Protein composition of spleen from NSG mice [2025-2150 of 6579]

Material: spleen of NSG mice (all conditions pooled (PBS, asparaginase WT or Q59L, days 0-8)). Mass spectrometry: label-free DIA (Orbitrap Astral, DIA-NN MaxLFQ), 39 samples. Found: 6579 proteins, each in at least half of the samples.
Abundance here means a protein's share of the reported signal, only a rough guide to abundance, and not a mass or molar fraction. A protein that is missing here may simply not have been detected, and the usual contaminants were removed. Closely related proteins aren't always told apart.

{"symbol": "Spryd4", "protein": "SPRY domain-containing protein 4", "amount (ppm)": 76, "found_in": "39/39"}
{"symbol": "Mdp1", "protein": "Magnesium-dependent phosphatase 1", "amount (ppm)": 76, "found_in": "34/39"}
{"symbol": "Xrcc6", "protein": "X-ray repair cross-complementing protein 6", "amount (ppm)": 76, "found_in": "39/39"}
{"symbol": "Cpsf1", "protein": "Cleavage and polyadenylation specificity factor subunit 1", "amount (ppm)": 76, "found_in": "39/39"}
{"symbol": "Naa50", "protein": "N-alpha-acetyltransferase 50", "amount (ppm)": 76, "found_in": "39/39"}
{"symbol": "Pccb", "protein": "Propionyl-CoA carboxylase beta chain, mitochondrial", "amount (ppm)": 76, "found_in": "39/39"}
{"symbol": "Irag2", "protein": "Inositol 1,4,5-triphosphate receptor associated 2", "amount (ppm)": 76, "found_in": "39/39"}
{"symbol": "Tubg1", "protein": "Tubulin gamma-1 chain", "amount (ppm)": 76, "found_in": "39/39"}
{"symbol": "Golim4", "protein": "Golgi integral membrane protein 4", "amount (ppm)": 76, "found_in": "39/39"}
{"symbol": "Ptgr3", "protein": "Prostaglandin reductase-3", "amount (ppm)": 76, "found_in": "38/39"}
{"symbol": "Elac2", "protein": "Zinc phosphodiesterase ELAC protein 2", "amount (ppm)": 76, "found_in": "39/39"}
{"symbol": "Hectd1", "protein": "E3 ubiquitin-protein ligase HECTD1", "amount (ppm)": 76, "found_in": "39/39"}
{"symbol": "Prg2", "protein": "Bone marrow proteoglycan", "amount (ppm)": 76, "found_in": "39/39"}
{"symbol": "Ppil1", "protein": "Peptidyl-prolyl cis-trans isomerase-like 1", "amount (ppm)": 76, "found_in": "39/39"}
{"symbol": "Tap2", "protein": "Antigen peptide transporter 2", "amount (ppm)": 76, "found_in": "39/39"}
{"symbol": "Polr2e", "protein": "DNA-directed RNA polymerases I, II, and III subunit RPABC1", "amount (ppm)": 76, "found_in": "39/39"}
{"symbol": "Trappc2l", "protein": "Trafficking protein particle complex subunit 2-like protein", "amount (ppm)": 76, "found_in": "39/39"}
{"symbol": "Casp8", "protein": "Caspase-8", "amount (ppm)": 76, "found_in": "39/39"}
{"symbol": "Fcgr2", "protein": "Low affinity immunoglobulin gamma Fc region receptor II", "amount (ppm)": 76, "found_in": "39/39"}
{"symbol": "Plod1", "protein": "Procollagen-lysine,2-oxoglutarate 5-dioxygenase 1", "amount (ppm)": 76, "found_in": "38/39"}
{"symbol": "Aldh3b1", "protein": "Aldehyde dehydrogenase family 3 member B1", "amount (ppm)": 76, "found_in": "39/39"}
{"symbol": "Ppfibp2", "protein": "Liprin-beta-2", "amount (ppm)": 76, "found_in": "39/39"}
{"symbol": "Supt5h", "protein": "Transcription elongation factor SPT5", "amount (ppm)": 76, "found_in": "39/39"}
{"symbol": "Ufl1", "protein": "E3 UFM1-protein ligase 1", "amount (ppm)": 76, "found_in": "39/39"}
{"symbol": "Sacs", "protein": "Sacsin", "amount (ppm)": 75, "found_in": "39/39"}
{"symbol": "Neb", "protein": "Nebulin", "amount (ppm)": 75, "found_in": "29/39"}
{"symbol": "Srp54", "protein": "Signal recognition particle subunit SRP54", "amount (ppm)": 75, "found_in": "39/39"}
{"symbol": "Klc1", "protein": "Kinesin light chain 1", "amount (ppm)": 75, "found_in": "39/39"}
{"symbol": "Ublcp1", "protein": "Ubiquitin-like domain-containing CTD phosphatase 1", "amount (ppm)": 75, "found_in": "39/39"}
{"symbol": "Sirpa", "protein": "Tyrosine-protein phosphatase non-receptor type substrate 1", "amount (ppm)": 75, "found_in": "39/39"}
{"symbol": "Ppme1", "protein": "Protein phosphatase methylesterase 1", "amount (ppm)": 75, "found_in": "39/39"}
{"symbol": "Dctn3", "protein": "Dynactin subunit 3", "amount (ppm)": 75, "found_in": "39/39"}
{"symbol": "Dld", "protein": "Dihydrolipoyl dehydrogenase, mitochondrial", "amount (ppm)": 75, "found_in": "39/39"}
{"symbol": "Isoc2a", "protein": "Isochorismatase domain-containing protein 2A", "amount (ppm)": 75, "found_in": "34/39"}
{"symbol": "Dhrs7", "protein": "Dehydrogenase/reductase SDR family member 7", "amount (ppm)": 75, "found_in": "39/39"}
{"symbol": "Selenof", "protein": "Selenoprotein F", "amount (ppm)": 75, "found_in": "34/39"}
{"symbol": "Galk2", "protein": "N-acetylgalactosamine kinase", "amount (ppm)": 75, "found_in": "35/39"}
{"symbol": "Ptk7", "protein": "Inactive tyrosine-protein kinase 7", "amount (ppm)": 75, "found_in": "39/39"}
{"symbol": "Tsnax", "protein": "Translin-associated protein X", "amount (ppm)": 75, "found_in": "39/39"}
{"symbol": "Rbm17", "protein": "Splicing factor 45", "amount (ppm)": 75, "found_in": "39/39"}
{"symbol": "Atp8a1", "protein": "Phospholipid-transporting ATPase IA", "amount (ppm)": 75, "found_in": "39/39"}
{"symbol": "Pds5a", "protein": "Sister chromatid cohesion protein PDS5 homolog A", "amount (ppm)": 75, "found_in": "39/39"}
{"symbol": "Rasip1", "protein": "Ras-interacting protein 1", "amount (ppm)": 75, "found_in": "39/39"}
{"symbol": "RTRAF", "protein": "RNA transcription, translation and transport factor protein", "amount (ppm)": 75, "found_in": "39/39"}
{"symbol": "Niban2", "protein": "Protein Niban 2", "amount (ppm)": 75, "found_in": "39/39"}
{"symbol": "Gnaz", "protein": "Guanine nucleotide-binding protein G(z) subunit alpha", "amount (ppm)": 75, "found_in": "39/39"}
{"symbol": "Aarsd1", "protein": "Alanyl-tRNA editing protein Aarsd1", "amount (ppm)": 75, "found_in": "39/39"}
{"symbol": "Exosc10", "protein": "Exosome complex component 10", "amount (ppm)": 75, "found_in": "39/39"}
{"symbol": "Igtp", "protein": "Immunity-related GTPase family M protein 3", "amount (ppm)": 75, "found_in": "39/39"}
{"symbol": "Skp1", "protein": "S-phase kinase-associated protein 1", "amount (ppm)": 74, "found_in": "39/39"}
{"symbol": "Sorbs3", "protein": "Vinexin", "amount (ppm)": 74, "found_in": "39/39"}
{"symbol": "Mtco1", "protein": "Cytochrome c oxidase subunit 1", "amount (ppm)": 74, "found_in": "39/39"}
{"symbol": "Prorsd1", "protein": "Prolyl-tRNA synthetase associated domain-containing protein 1", "amount (ppm)": 74, "found_in": "39/39"}
{"symbol": "Snrpb2", "protein": "U2 small nuclear ribonucleoprotein B''", "amount (ppm)": 74, "found_in": "39/39"}
{"symbol": "Clasp2", "protein": "CLIP-associating protein 2", "amount (ppm)": 74, "found_in": "39/39"}
{"symbol": "Ctnnal1", "protein": "Alpha-catulin", "amount (ppm)": 74, "found_in": "39/39"}
{"symbol": "Glyr1", "protein": "Cytokine-like nuclear factor N-PAC", "amount (ppm)": 74, "found_in": "39/39"}
{"symbol": "Svil", "protein": "Supervillin", "amount (ppm)": 74, "found_in": "39/39"}
{"symbol": "Fis1", "protein": "Mitochondrial fission 1 protein", "amount (ppm)": 74, "found_in": "39/39"}
{"symbol": "Ncf4", "protein": "Neutrophil cytosol factor 4", "amount (ppm)": 74, "found_in": "38/39"}
{"symbol": "Apoc1", "protein": "Apolipoprotein C-I", "amount (ppm)": 74, "found_in": "36/39"}
{"symbol": "Naa10", "protein": "N-alpha-acetyltransferase 10", "amount (ppm)": 74, "found_in": "38/39"}
{"symbol": "Cdk9", "protein": "Cyclin-dependent kinase 9", "amount (ppm)": 74, "found_in": "39/39"}
{"symbol": "Dyrk1a", "protein": "Dual specificity tyrosine-phosphorylation-regulated kinase 1A", "amount (ppm)": 74, "found_in": "39/39"}
{"symbol": "Rela", "protein": "Transcription factor p65", "amount (ppm)": 74, "found_in": "39/39"}
{"symbol": "Parvg", "protein": "Gamma-parvin", "amount (ppm)": 74, "found_in": "39/39"}
{"symbol": "Itsn1", "protein": "Intersectin-1", "amount (ppm)": 74, "found_in": "39/39"}
{"symbol": "Herc4", "protein": "Probable E3 ubiquitin-protein ligase HERC4", "amount (ppm)": 74, "found_in": "39/39"}
{"symbol": "Ndufb7", "protein": "NADH dehydrogenase [ubiquinone] 1 beta subcomplex subunit 7", "amount (ppm)": 74, "found_in": "39/39"}
{"symbol": "Arl3", "protein": "ADP-ribosylation factor-like protein 3", "amount (ppm)": 74, "found_in": "39/39"}
{"symbol": "Dapk2", "protein": "Death-associated protein kinase 2", "amount (ppm)": 74, "found_in": "39/39"}
{"symbol": "Septin6", "protein": "Septin-6", "amount (ppm)": 74, "found_in": "39/39"}
{"symbol": "Bag6", "protein": "Large proline-rich protein BAG6", "amount (ppm)": 74, "found_in": "39/39"}
{"symbol": "Gls", "protein": "Glutaminase kidney isoform, mitochondrial", "amount (ppm)": 74, "found_in": "39/39"}
{"symbol": "Enpp4", "protein": "Bis(5'-adenosyl)-triphosphatase enpp4", "amount (ppm)": 74, "found_in": "39/39"}
{"symbol": "Tmed5", "protein": "Transmembrane emp24 domain-containing protein 5", "amount (ppm)": 73, "found_in": "39/39"}
{"symbol": "Atp6v0a1", "protein": "V-type proton ATPase 116 kDa subunit a 1", "amount (ppm)": 73, "found_in": "39/39"}
{"symbol": "Tars3", "protein": "Threonine--tRNA ligase 2, cytoplasmic", "amount (ppm)": 73, "found_in": "39/39"}
{"symbol": "Fkbp15", "protein": "FK506-binding protein 15", "amount (ppm)": 73, "found_in": "39/39"}
{"symbol": "Nelfcd", "protein": "Negative elongation factor D", "amount (ppm)": 73, "found_in": "39/39"}
{"symbol": "Polr2a", "protein": "DNA-directed RNA polymerase II subunit RPB1", "amount (ppm)": 73, "found_in": "39/39"}
{"symbol": "Zcchc8", "protein": "Zinc finger CCHC domain-containing protein 8", "amount (ppm)": 73, "found_in": "39/39"}
{"symbol": "Lancl2", "protein": "LanC-like protein 2", "amount (ppm)": 73, "found_in": "39/39"}
{"symbol": "Abcd3", "protein": "ATP-binding cassette sub-family D member 3", "amount (ppm)": 73, "found_in": "39/39"}
{"symbol": "Mia2", "protein": "Melanoma inhibitory activity protein 2", "amount (ppm)": 73, "found_in": "39/39"}
{"symbol": "Rpa3", "protein": "Replication protein A 14 kDa subunit", "amount (ppm)": 73, "found_in": "39/39"}
{"symbol": "Skt", "protein": "Sickle tail protein", "amount (ppm)": 73, "found_in": "39/39"}
{"symbol": "Lcmt1", "protein": "Leucine carboxyl methyltransferase 1", "amount (ppm)": 73, "found_in": "38/39"}
{"symbol": "Nudcd1", "protein": "NudC domain-containing protein 1", "amount (ppm)": 73, "found_in": "39/39"}
{"symbol": "Slc25a22", "protein": "Mitochondrial glutamate carrier 1", "amount (ppm)": 73, "found_in": "39/39"}
{"symbol": "Ncam1", "protein": "Neural cell adhesion molecule 1", "amount (ppm)": 73, "found_in": "39/39"}
{"symbol": "Eif2b5", "protein": "Translation initiation factor eIF2B subunit epsilon", "amount (ppm)": 73, "found_in": "39/39"}
{"symbol": "Ncf1", "protein": "Neutrophil cytosol factor 1", "amount (ppm)": 73, "found_in": "38/39"}
{"symbol": "Ate1", "protein": "Arginyl-tRNA--protein transferase 1", "amount (ppm)": 73, "found_in": "39/39"}
{"symbol": "Mapkapk2", "protein": "MAP kinase-activated protein kinase 2", "amount (ppm)": 73, "found_in": "39/39"}
{"symbol": "Pdlim4", "protein": "PDZ and LIM domain protein 4", "amount (ppm)": 73, "found_in": "39/39"}
{"symbol": "Abr", "protein": "Active breakpoint cluster region-related protein", "amount (ppm)": 73, "found_in": "39/39"}
{"symbol": "Lancl1", "protein": "Glutathione S-transferase LANCL1", "amount (ppm)": 73, "found_in": "39/39"}
{"symbol": "Rps6ka1", "protein": "Ribosomal protein S6 kinase alpha-1", "amount (ppm)": 73, "found_in": "39/39"}
{"symbol": "Mprip", "protein": "Myosin phosphatase Rho-interacting protein", "amount (ppm)": 73, "found_in": "39/39"}
{"symbol": "Mov10", "protein": "Putative helicase MOV-10", "amount (ppm)": 72, "found_in": "39/39"}
{"symbol": "Ptrh2", "protein": "Peptidyl-tRNA hydrolase 2, mitochondrial", "amount (ppm)": 72, "found_in": "39/39"}
{"symbol": "Ppp1r12c", "protein": "Protein phosphatase 1 regulatory subunit 12C", "amount (ppm)": 72, "found_in": "39/39"}
{"symbol": "Pgam5", "protein": "Serine/threonine-protein phosphatase PGAM5, mitochondrial", "amount (ppm)": 72, "found_in": "39/39"}
{"symbol": "Edc4", "protein": "Enhancer of mRNA-decapping protein 4", "amount (ppm)": 72, "found_in": "39/39"}
{"symbol": "Ttc38", "protein": "Tetratricopeptide repeat protein 38", "amount (ppm)": 72, "found_in": "39/39"}
{"symbol": "Rab27a", "protein": "Ras-related protein Rab-27A", "amount (ppm)": 72, "found_in": "39/39"}
{"symbol": "Rap2c", "protein": "Ras-related protein Rap-2c", "amount (ppm)": 72, "found_in": "39/39"}
{"symbol": "Cyfip2", "protein": "Cytoplasmic FMR1-interacting protein 2", "amount (ppm)": 72, "found_in": "39/39"}
{"symbol": "Polr1d", "protein": "DNA-directed RNA polymerases I and III subunit RPAC2", "amount (ppm)": 72, "found_in": "39/39"}
{"symbol": "Arfgef2", "protein": "Brefeldin A-inhibited guanine nucleotide-exchange protein 2", "amount (ppm)": 72, "found_in": "39/39"}
{"symbol": "Crlf3", "protein": "Cytokine receptor-like factor 3", "amount (ppm)": 72, "found_in": "39/39"}
{"symbol": "Gss", "protein": "Glutathione synthetase", "amount (ppm)": 72, "found_in": "39/39"}
{"symbol": "Agpat1", "protein": "1-acyl-sn-glycerol-3-phosphate acyltransferase alpha", "amount (ppm)": 72, "found_in": "34/39"}
{"symbol": "Ampd2", "protein": "AMP deaminase 2", "amount (ppm)": 72, "found_in": "39/39"}
{"symbol": "Fryl", "protein": "FRY like transcription coactivator", "amount (ppm)": 72, "found_in": "39/39"}
{"symbol": "Themis2", "protein": "Protein THEMIS2", "amount (ppm)": 72, "found_in": "39/39"}
{"symbol": "Ndufb9", "protein": "NADH dehydrogenase [ubiquinone] 1 beta subcomplex subunit 9", "amount (ppm)": 72, "found_in": "39/39"}
{"symbol": "Adprs", "protein": "ADP-ribosylhydrolase ARH3", "amount (ppm)": 72, "found_in": "39/39"}
{"symbol": "Pon2", "protein": "Serum paraoxonase/arylesterase 2", "amount (ppm)": 72, "found_in": "39/39"}
{"symbol": "Ahcyl2", "protein": "Putative adenosylhomocysteinase 3", "amount (ppm)": 72, "found_in": "39/39"}
{"symbol": "Ifih1", "protein": "Interferon-induced helicase C domain-containing protein 1", "amount (ppm)": 72, "found_in": "38/39"}
{"symbol": "Heatr6", "protein": "HEAT repeat-containing protein 6", "amount (ppm)": 72, "found_in": "38/39"}
{"symbol": "Pkn1", "protein": "Serine/threonine-protein kinase N1", "amount (ppm)": 72, "found_in": "39/39"}
{"symbol": "Ckap5", "protein": "Cytoskeleton-associated protein 5", "amount (ppm)": 72, "found_in": "39/39"}
{"symbol": "Gnpat", "protein": "Dihydroxyacetone phosphate acyltransferase", "amount (ppm)": 72, "found_in": "38/39"}